## Macaca fascicularis STAU1 – Staufen double-stranded RNA binding protein 1 [A0A2K5TMY7]

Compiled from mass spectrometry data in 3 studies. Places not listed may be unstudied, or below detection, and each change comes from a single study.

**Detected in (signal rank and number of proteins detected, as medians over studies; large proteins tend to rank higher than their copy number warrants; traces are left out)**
liver — #2700 of 4300 (1 study)
cerebral cortex — #3500 of 5300 (1 study)

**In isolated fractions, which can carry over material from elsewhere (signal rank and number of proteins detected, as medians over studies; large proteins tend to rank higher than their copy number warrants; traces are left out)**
cerebral cortex, synaptosomes — #2100 of 7900 (1 study)